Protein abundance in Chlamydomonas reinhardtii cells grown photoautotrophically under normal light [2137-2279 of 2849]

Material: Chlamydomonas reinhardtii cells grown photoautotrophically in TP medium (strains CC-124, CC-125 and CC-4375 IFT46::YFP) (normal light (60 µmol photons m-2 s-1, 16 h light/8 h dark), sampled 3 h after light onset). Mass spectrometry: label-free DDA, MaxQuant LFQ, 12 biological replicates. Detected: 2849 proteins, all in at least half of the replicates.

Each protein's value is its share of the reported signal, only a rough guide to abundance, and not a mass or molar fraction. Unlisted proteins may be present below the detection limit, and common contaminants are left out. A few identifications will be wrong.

2137. UV-damaged DNA binding complex subunit 1 protein___(1 of 1) K10610 - DNA damage-binding protein 1 (DDB1) (DDB1); 24 ppm
2138. Pherophorin-chlamydomonas homolog 59___(1 of 70) PF12499 - Pherophorin (DUF3707) (PHC59); 24 ppm
2139. Phosphomethylpyrimidine kinase___(1 of 1) 2.7.4.7 - Phosphomethylpyrimidine kinase / Hydroxymethylpyrimidine phosphokinase (CHLRE_08g365600v5); 24 ppm
2140. Kinesin motor protein___(1 of 2) PTHR24115//PTHR24115:SF136 - FAMILY NOT NAMED // KLP31E, ISOFORM A (KIN10-2); 24 ppm, found in 9 of 12
2141. ATP-binding protein, MRP/NBP35 family___(1 of 3) PTHR23264 - NUCLEOTIDE-BINDING PROTEIN NBP35 YEAST -RELATED (MNP2); 24 ppm, found in 11 of 12
2142. Selenophosphate synthetase___(1 of 1) 2.7.9.3 - Selenide, water dikinase / Selenophosphate synthetase (SELD); 24 ppm, found in 7 of 12
2143. Conserved in the Green Lineage___(1 of 1) K14308 - nuclear pore complex protein Nup54 (NUP54, NUP57) (CGL137); 24 ppm, found in 10 of 12
2144. E2M Ubiquitin-Conjugating Enzyme___(1 of 1) K10579 - ubiquitin-conjugating enzyme E2 M (UBE2M, UBC12) (UBC18); 24 ppm, found in 10 of 12
2145. Intraflagellar Transport Protein 88___(1 of 1) K16474 - intraflagellar transport protein 88 (IFT88) (IFT88); 24 ppm
2146. Glutathione S-transferase___(1 of 1) PTHR11260//PTHR11260:SF225 - GLUTATHIONE S-TRANSFERASE, GST, SUPERFAMILY, GST DOMAIN CONTAINING // SUBFAMILY NOT NAMED (CHLRE_12g508850v5); 24 ppm, found in 9 of 12
2147. (1 of 1) K11292 - transcription elongation factor SPT6 (SUPT6H, SPT6) (CHLRE_09g403182v5); 24 ppm
2148. //unknown protein// (CHLRE_01g028101v5); 24 ppm
2149. //unknown protein// (CHLRE_16g665200v5); 24 ppm
2150. 5 to 3 exoribonuclease___(1 of 1) K12618 - 5-3 exoribonuclease 1 (XRN1, SEP1, KEM1) (XRN1); 24 ppm
2151. Uncharacterized protein (CSE22); 24 ppm, found in 8 of 12
2152. von Willebrand Factor Type A Domain Flagellar Associated Protein 29___(1 of 3) PTHR10338:SF110 - VON WILLEBRAND FACTOR A DOMAIN-CONTAINING PROTEIN 5A (FAP29); 24 ppm
2153. Flagellar Associated Protein 270___(1 of 3) PTHR24193//PTHR24193:SF87 - ANKYRIN REPEAT PROTEIN // SUBFAMILY NOT NAMED (FAP270); 24 ppm
2154. SH2-domain protein (SHD1); 24 ppm, found in 10 of 12
2155. Cytochrome P450, CYP197 superfamily___(1 of 16) 1.14.14.1 - Unspecific monooxygenase / Xenobiotic monooxygenase (CYP771A1); 24 ppm
2156. RNA terminal 3 phosphate cyclase___(1 of 1) K11108 - RNA 3-terminal phosphate cyclase-like protein (RCL1) (CHLRE_09g400367v5); 24 ppm, found in 9 of 12
2157. Mitochondrial inner membrane translocase subunit___(1 of 1) K17804 - mitochondrial import inner membrane translocase subunit TIM44 (TIM44) (TIM44); 23 ppm, found in 11 of 12
2158. (1 of 55) 2.7.12.1 - Dual-specificity kinase (CHLRE_10g431950v5); 23 ppm, found in 8 of 12
2159. //unknown protein// (CHLRE_02g118750v5); 23 ppm
2160. putative copper chaperone___(1 of 5) 3.6.3.54 - Cu(+) exporting ATPase (PCC1); 23 ppm, found in 10 of 12
2161. (1 of 1) K14539 - large subunit GTPase 1 (LSG1) (CHLRE_16g680944v5); 23 ppm, found in 10 of 12
2162. Diacylglycerol kinase___(1 of 3) PTHR12358 - SPHINGOSINE KINASE (KDG5); 23 ppm, found in 11 of 12
2163. possible DEAD-box helicase___(1 of 1) PTHR24031//PTHR24031:SF247 - RNA HELICASE // DEAD-BOX ATP-DEPENDENT RNA HELICASE 39 (CHLRE_01g033832v5); 23 ppm
2164. Mu4-Adaptin___(1 of 1) K12402 - AP-4 complex subunit mu-1 (AP4M1) (AP4M4); 23 ppm, found in 10 of 12
2165. C3H1-type domain-containing protein (CHLRE_11g476200v5); 23 ppm
2166. Ankyrin Repeat Flagellar Associated Protein 254___(1 of 34) PTHR24198 - ANKYRIN REPEAT AND PROTEIN KINASE DOMAIN-CONTAINING PROTEIN (FAP254); 23 ppm
2167. Axonemal Dynein Heavy Chain 2___(1 of 1) PTHR10676//PTHR10676:SF137 - DYNEIN HEAVY CHAIN FAMILY PROTEIN // DYNEIN HEAVY CHAIN 1, AXONEMAL (DHC2); 23 ppm
2168. (1 of 1) K17087 - transmembrane 9 superfamily member 3 (TM9SF3) (CHLRE_14g611850v5); 23 ppm
2169. Periplasmic arylsulfatase___(1 of 19) 3.1.6.1 - Arylsulfatase / Sulfatase (ARS1); 23 ppm, found in 8 of 12
2170. (1 of 104) 2.7.11.25 - Mitogen-activated protein kinase kinase kinase / MLTK (CHLRE_06g310100v5); 23 ppm, found in 9 of 12
2171. eIF-2B delta subunit___(1 of 1) K03680 - translation initiation factor eIF-2B subunit delta (EIF2B4) (EIF2BD); 23 ppm, found in 10 of 12
2172. (1 of 1) K09562 - hsp70-interacting protein (HSPBP1) (CHLRE_09g397512v5); 23 ppm
2173. (1 of 4) PF06966 - Protein of unknown function (DUF1295) (DUF1295) (CHLRE_09g401701v5); 23 ppm, found in 11 of 12
2174. Surfeit 6-like protein___(1 of 1) PTHR14369//PTHR14369:SF0 - SURFEIT LOCUS PROTEIN 6 // SURFEIT LOCUS PROTEIN 6 (SUR6); 23 ppm, found in 10 of 12
2175. Protein arginine N-methyltransferase 1 (PRMT1); 23 ppm, found in 11 of 12
2176. (1 of 1) K12180 - COP9 signalosome complex subunit 7 (COPS7, CSN7) (CHLRE_16g651500v5); 23 ppm, found in 9 of 12
2177. Peptide-methionine (R)-S-oxide reductase (CHLRE_03g195850v5); 23 ppm
2178. (1 of 1) 3.5.2.9 - 5-oxoprolinase (ATP-hydrolyzing) / Pyroglutamase (ATP-hydrolyzing) (CHLRE_07g325748v5); 23 ppm
2179. SM/Sec1-family protein, SLY1 homolog___(1 of 1) PTHR11679//PTHR11679:SF2 - VESICLE PROTEIN SORTING-ASSOCIATED // SEC1 FAMILY DOMAIN-CONTAINING PROTEIN 1 (SLY1); 23 ppm
2180. (1 of 1) K13519 - lysophospholipid acyltransferase (LPT1, ALE1) (CHLRE_12g537641v5); 23 ppm, found in 10 of 12
2181. Plastid lipid associated protein___(1 of 16) PF04755 - PAP_fibrillin (PAP_fibrillin) (PLPA9); 23 ppm, found in 11 of 12
2182. Cation Channel Domain Flagellar Associated Protein 148___(1 of 1) PTHR22847//PTHR22847:SF493 - WD40 REPEAT PROTEIN // SUBFAMILY NOT NAMED (FAP148); 23 ppm
2183. (1 of 1) PTHR11254:SF291 - E3 UBIQUITIN-PROTEIN LIGASE HUWE1 (CHLRE_01g012450v5); 23 ppm
2184. (1 of 2) 3.5.1.3 - Omega-amidase (CHLRE_11g467717v5); 23 ppm
2185. (1 of 1) PTHR14194//PTHR14194:SF44 - NITROGEN METABOLIC REGULATION PROTEIN NMR-RELATED // SUBFAMILY NOT NAMED (CHLRE_02g095133v5); 23 ppm, found in 10 of 12
2186. //unknown protein// (CHLRE_01g054700v5); 23 ppm, found in 10 of 12
2187. Calcineurin-like phosphoesterase family protein___(1 of 1) PTHR23056//PTHR23056:SF48 - CALCINEURIN B // SUBFAMILY NOT NAMED (CHLRE_15g641250v5); 23 ppm
2188. (1 of 1) K14550 - U3 small nucleolar RNA-associated protein 10 (UTP10, HEATR1) (CHLRE_12g548000v5); 23 ppm
2189. Serine/arginine-rich pre-mRNA splicing factor___(1 of 1) PTHR15481 - RIBONUCLEIC ACID BINDING PROTEIN S1 (SRS3); 23 ppm, found in 9 of 12
2190. Glycerol-3-phosphate acyltransferase___(1 of 1) 1.1.5.3 - Glycerol-3-phosphate dehydrogenase / sn-glycerol-3-phosphate dehydrogenase (CHLRE_13g577450v5); 23 ppm, found in 11 of 12
2191. Sodium:solute symporter___(1 of 1) PTHR11819//PTHR11819:SF166 - SODIUM/SOLUTE SYMPORTER // SUBFAMILY NOT NAMED (NSS4); 23 ppm, found in 8 of 12
2192. //unknown protein// (CHLRE_12g547050v5); 23 ppm, found in 8 of 12
2193. Intraflagellar Transport Protein 54___(1 of 1) PTHR31363:SF0 - TRAF3-INTERACTING PROTEIN 1 (IFT54); 23 ppm, found in 11 of 12
2194. (1 of 1) PTHR10584//PTHR10584:SF190 - SUGAR KINASE // RIBOKINASE-RELATED (CHLRE_01g045640v5); 23 ppm
2195. Short-chain dehydrogenase/reductase___(1 of 1) K11165 - dehydrogenase/reductase SDR family member 7 (DHRS7) (CHLRE_02g103100v5); 23 ppm, found in 11 of 12
2196. Conserved in the Green Lineage and Diatoms (CGLD25); 23 ppm, found in 7 of 12
2197. (1 of 13) 3.6.3.25 - Sulfate-transporting ATPase (CHLRE_12g547300v5); 23 ppm
2198. (1 of 1) K04532 - amyloid beta precursor protein binding protein 1 (APPBP1) (CHLRE_01g002350v5); 23 ppm
2199. (1 of 1) K06963 - tRNA acetyltransferase TAN1 (TAN1, THUMPD1) (CHLRE_14g629550v5); 23 ppm, found in 8 of 12
2200. (1 of 18) PTHR10774 - EXTENDED SYNAPTOTAGMIN-RELATED (CHLRE_01g002451v5); 22 ppm, found in 9 of 12
2201. E2 Ubiquitin conjugating enzyme___(1 of 1) K04649 - ubiquitin-conjugating enzyme (huntingtin interacting protein 2) (HIP2, UBC1) (UBC13); 22 ppm, found in 11 of 12
2202. (1 of 3) PTHR30535//PTHR30535:SF2 - VITAMIN B12-BINDING PROTEIN // SUBFAMILY NOT NAMED (CHLRE_06g278168v5); 22 ppm, found in 8 of 12
2203. (1 of 1) K14544 - U3 small nucleolar RNA-associated protein 22 (UTP22, NOL6) (CHLRE_07g332800v5); 22 ppm
2204. Deg protease___(1 of 2) PTHR22939:SF67 - PROTEASE DO-LIKE 9 (DEG6); 22 ppm, found in 10 of 12
2205. //unknown protein// (CHLRE_03g189350v5); 22 ppm, found in 7 of 12
2206. (1 of 1) 3.4.14.10 - Tripeptidyl-peptidase II / Tripeptidyl peptidase (CHLRE_16g675350v5); 22 ppm
2207. //unknown protein// (CHLRE_11g474950v5); 22 ppm, found in 8 of 12
2208. //unknown protein// (CHLRE_08g360950v5); 22 ppm, found in 11 of 12
2209. (1 of 1) K07200 - 5-AMP-activated protein kinase, regulatory gamma subunit (PRKAG) (CHLRE_12g484350v5); 22 ppm, found in 10 of 12
2210. //unknown protein// (CHLRE_01g028650v5); 22 ppm, found in 9 of 12
2211. Vesicle trafficking protein Sec1___(1 of 1) K15292 - syntaxin-binding protein 1 (STXBP1, MUNC18-1) (SEC1); 22 ppm
2212. (1 of 2) PF00076//PF04564 - RNA recognition motif. (a.k.a. RRM, RBD, or RNP domain) (RRM_1) // U-box domain (U-box) (CHLRE_09g389450v5); 22 ppm, found in 11 of 12
2213. Intraflagellar transport protein 139___(1 of 1) PTHR14699 - STI2 PROTEIN-RELATED (IFT139); 22 ppm
2214. (1 of 1) K00477 - phytanoyl-CoA hydroxylase (PHYH) (CHLRE_16g673281v5); 22 ppm
2215. Flagellar Associated Protein 5___(1 of 2) PTHR19959//PTHR19959:SF147 - KINESIN LIGHT CHAIN // SUBFAMILY NOT NAMED (FAP5); 22 ppm
2216. (1 of 1) PTHR13711//PTHR13711:SF201 - SWI/SNF-RELATED CHROMATIN BINDING PROTEIN // NON-HISTONE PROTEIN 10 (CHLRE_01g029450v5); 22 ppm
2217. (1 of 5) 1.14.13.114 - 6-hydroxynicotinate 3-monooxygenase / HNA-3-monooxygenase (CHLRE_02g095650v5); 22 ppm, found in 11 of 12
2218. (1 of 31) 3.1.1.3 - Triacylglycerol lipase / Triglyceride lipase (CHLRE_09g391838v5); 22 ppm
2219. (1 of 2) 2.4.2.9//2.7.1.48 - Uracil phosphoribosyltransferase / UMP pyrophosphorylase // Uridine kinase / Uridine monophosphokinase (CHLRE_13g573800v5); 22 ppm
2220. //unknown protein// (CHLRE_06g288350v5); 22 ppm
2221. (1 of 1) PTHR12292 - RWD DOMAIN-CONTAINING PROTEIN (CHLRE_03g201776v5); 22 ppm
2222. (1 of 3) PF01985 - CRS1 / YhbY (CRM) domain (CRS1_YhbY) (CHLRE_10g421200v5); 22 ppm, found in 9 of 12
2223. Aldo/keto reductase___(1 of 1) PTHR11732//PTHR11732:SF284 - ALDO/KETO REDUCTASE // SUBFAMILY NOT NAMED (CHLRE_16g692800v5); 22 ppm, found in 8 of 12
2224. //unknown protein// (CHLRE_04g217800v5); 22 ppm, found in 11 of 12
2225. (1 of 1) KOG4183 - RNA polymerase I 49 kDa subunit (CHLRE_01g070567v5); 22 ppm, found in 9 of 12
2226. Coproporphyrinogen III oxidase___(1 of 1) PTHR10755//PTHR10755:SF3 - COPROPORPHYRINOGEN III OXIDASE, MITOCHONDRIAL // SUBFAMILY NOT NAMED (CPX2); 22 ppm, found in 11 of 12
2227. Aldehyde dehydrogenase___(1 of 1) 1.2.1.88 - L-glutamate gamma-semialdehyde dehydrogenase / Pyrroline-5-carboxylate dehydrogenase (ALD1); 22 ppm, found in 10 of 12
2228. (1 of 2) KOG0001//KOG0005 - Ubiquitin and ubiquitin-like proteins // Ubiquitin-like protein (CHLRE_03g173600v5); 22 ppm
2229. //unknown protein// (CHLRE_09g395880v5); 22 ppm
2230. DNA-directed RNA polymerase I subunit 1___(1 of 1) K02999 - DNA-directed RNA polymerase I subunit RPA1 (RPA1, POLR1A) (RPA1); 22 ppm, found in 10 of 12
2231. Starch Branching Enzyme___(1 of 3) 2.4.1.18 - 1,4-alpha-glucan branching enzyme / Glycogen branching enzyme (SBE2); 22 ppm
2232. (1 of 1) PTHR23054:SF14 - PROTEIN Y45F10A.7, ISOFORM A (CHLRE_06g278183v5); 22 ppm, found in 10 of 12
2233. Amidase___(1 of 2) 3.5.1.4 - Amidase / Acylase (AMI2); 21 ppm
2234. Flagellar Associated Protein 6___(1 of 1) PTHR13832:SF273 - PROTEIN TAP-1 (FAP6); 21 ppm
2235. (1 of 1) K03027 - DNA-directed RNA polymerases I and III subunit RPAC1 (RPC40, POLR1C) (CHLRE_07g313302v5); 21 ppm, found in 8 of 12
2236. Glutaredoxin, CGFS type___(1 of 1) K07390 - monothiol glutaredoxin (grxD, GLRX5) (GRX5); 21 ppm, found in 7 of 12
2237. (1 of 2) PTHR23518:SF2 - MULTIDRUG RESISTANCE PROTEIN MDTH (CHLRE_05g232751v5); 21 ppm, found in 11 of 12
2238. Uncharacterized protein (CHLRE_17g744997v5); 21 ppm
2239. (1 of 1) K12833 - pre-mRNA branch site protein p14 (SF3B14) (CHLRE_03g158950v5); 21 ppm, found in 10 of 12
2240. splicing factor U2AF 65 kDa subunit___(1 of 2) PTHR23139//PTHR23139:SF58 - RNA-BINDING PROTEIN // SUBFAMILY NOT NAMED (UAF3); 21 ppm, found in 9 of 12
2241. Short-chain dehydrogenase/reductase___(1 of 1) PTHR24322//PTHR24322:SF383 - FAMILY NOT NAMED // L-XYLULOSE REDUCTASE-RELATED (CHLRE_16g675450v5); 21 ppm, found in 8 of 12
2242. Peptidase C14 caspase domain-containing protein (CHLRE_03g184700v5); 21 ppm, found in 9 of 12
2243. (1 of 1) PTHR10219//PTHR10219:SF36 - GLYCOLIPID TRANSFER PROTEIN-RELATED // SUBFAMILY NOT NAMED (CHLRE_12g519450v5); 21 ppm, found in 11 of 12
2244. Halo-acid dehalogenase-like hydrolase (HAD3); 21 ppm, found in 11 of 12
2245. Heat shock protein 33___(1 of 1) K04083 - molecular chaperone Hsp33 (hslO) (HSP33); 21 ppm, found in 7 of 12
2246. (1 of 1) PTHR21286 - NUCLEAR PORE COMPLEX PROTEIN NUP160 (CHLRE_07g324000v5); 21 ppm
2247. (1 of 4) 2.7.1.39 - Homoserine kinase (CHLRE_07g334350v5); 21 ppm, found in 8 of 12
2248. (1 of 1) PTHR23264//PTHR23264:SF29 - NUCLEOTIDE-BINDING PROTEIN NBP35 YEAST -RELATED // PROTEIN HIGH CHLOROPHYLL FLUORESCENCE 101 (CHLRE_01g045902v5); 21 ppm, found in 11 of 12
2249. (1 of 1) PTHR21433 - TRANSMEMBRANE PROTEIN INDUCED BY TUMOR NECROSIS FACTOR ALPHA (CHLRE_09g390282v5); 21 ppm, found in 8 of 12
2250. (1 of 1) PTHR10992//PTHR10992:SF699 - ALPHA/BETA HYDROLASE FOLD-CONTAINING PROTEIN // SUBFAMILY NOT NAMED (CHLRE_11g481250v5); 21 ppm, found in 9 of 12
2251. Methionine aminopeptidase___(1 of 1) PTHR10804:SF82 - METHIONINE AMINOPEPTIDASE 1D, MITOCHONDRIAL (MAP1D); 21 ppm, found in 9 of 12
2252. Inner Arm Dynein Heavy Chain 1/f-alpha heavy chain___(1 of 1) PTHR10676:SF135 - DYNEIN HEAVY CHAIN 10, AXONEMAL (DHC1); 21 ppm
2253. Similar to HSP20-like Chaperones___(1 of 1) PTHR22932 - TELOMERASE-BINDING PROTEIN P23 HSP90 CO-CHAPERONE (CHLRE_07g341550v5); 21 ppm, found in 7 of 12
2254. Uncharacterized protein (CHLRE_07g340850v5); 21 ppm, found in 11 of 12
2255. Plastid lipid associated protein___(1 of 1) PF01476//PF04755 - LysM domain (LysM) // PAP_fibrillin (PAP_fibrillin) (PLAP8); 21 ppm
2256. (1 of 2) K05770 - benzodiazapine receptor (BZRP) (CHLRE_24g755497v5); 21 ppm
2257. Plastid lipid associated protein___(1 of 16) PF04755 - PAP_fibrillin (PAP_fibrillin) (PLAP3); 21 ppm, found in 11 of 12
2258. //unknown protein// (CHLRE_03g155250v5); 21 ppm, found in 11 of 12
2259. Kynurenine 3-monooxygenase___(1 of 5) 1.14.13.9 - Kynurenine 3-monooxygenase / Kynurenine 3-hydroxylase (SSA14); 21 ppm
2260. (1 of 2) PF08801 - Nup133 N terminal like (Nucleoporin_N) (CHLRE_12g521750v5); 21 ppm
2261. Glutathione S-transferase___(1 of 1) PTHR11260//PTHR11260:SF156 - GLUTATHIONE S-TRANSFERASE, GST, SUPERFAMILY, GST DOMAIN CONTAINING // SUBFAMILY NOT NAMED (CHLRE_01g044700v5); 21 ppm
2262. Intraflagellar Transport Protein 56___(1 of 1) PTHR14781//PTHR14781:SF0 - UNCHARACTERIZED // TETRATRICOPEPTIDE REPEAT PROTEIN 26 (IFT56); 21 ppm, found in 9 of 12
2263. //unknown protein// (CHLRE_09g403145v5); 21 ppm, found in 11 of 12
2264. (1 of 2) PTHR28141//PTHR28141:SF1 - FAMILY NOT NAMED // 2,3-CYCLIC-NUCLEOTIDE 3-PHOSPHODIESTERASE (CHLRE_10g419550v5); 21 ppm, found in 10 of 12
2265. Dynein 16 kDa light chain, flagellar outer arm (DLX1); 21 ppm, found in 8 of 12
2266. Peptidyl-prolyl cis-trans isomerase, FKBP-type___(1 of 2) KOG0543 - FKBP-type peptidyl-prolyl cis-trans isomerase (FKB42); 21 ppm, found in 11 of 12
2267. TPR-domain Flagellar Associated Protein 2___(1 of 3) PTHR19959:SF128 - KINESIN LIGHT CHAIN 2 (FAP2); 20 ppm
2268. (1 of 2) K13207 - CUG-BP- and ETR3-like factor (CUGBP, BRUNOL, CELF) (CHLRE_03g162750v5); 20 ppm, found in 11 of 12
2269. (1 of 1) 3.5.1.6 - Beta-ureidopropionase (CHLRE_01g022650v5); 20 ppm, found in 10 of 12
2270. (1 of 2) KOG0977 - Nuclear envelope protein lamin, intermediate filament superfamily (CHLRE_09g392655v5); 20 ppm, found in 11 of 12
2271. (1 of 1) K12175 - COP9 signalosome complex subunit 1 (GPS1, COPS1, CSN1) (CHLRE_05g234300v5); 20 ppm, found in 10 of 12
2272. (1 of 1) PTHR15954:SF4 - VACUOLAR PROTEIN SORTING-ASSOCIATED PROTEIN 51 HOMOLOG (CHLRE_09g404650v5); 20 ppm
2273. (1 of 1) 2.5.1.105 - 7,8-dihydropterin-6-yl-methyl-4-(beta-D-ribofuranosyl)aminobenzene 5-phosphate synthase / Dihydropteroate synthase (CHLRE_13g575750v5); 20 ppm, found in 10 of 12
2274. (1 of 1) K00392 - sulfite reductase (ferredoxin) (sir) (CHLRE_16g693202v5); 20 ppm, found in 10 of 12
2275. Methyltransferase domain-containing protein (CHLRE_11g467740v5); 20 ppm, found in 10 of 12
2276. Heat shock protein 22E___(1 of 4) PTHR11527//PTHR11527:SF128 - SMALL HEAT-SHOCK PROTEIN HSP20 FAMILY // SUBFAMILY NOT NAMED (HSP22E); 20 ppm, found in 7 of 12
2277. Uncharacterized protein (CHLRE_02g095105v5); 20 ppm, found in 11 of 12
2278. OTU-like cysteine protease___(1 of 1) PTHR12419//PTHR12419:SF10 - OTU DOMAIN CONTAINING PROTEIN // PROTEIN OTUB-3, ISOFORM B (OTU1); 20 ppm, found in 8 of 12
2279. Pre-mRNA splicing factor___(1 of 1) K12829 - splicing factor 3B subunit 2 (SF3B2, SAP145, CUS1) (CHLRE_12g514450v5); 20 ppm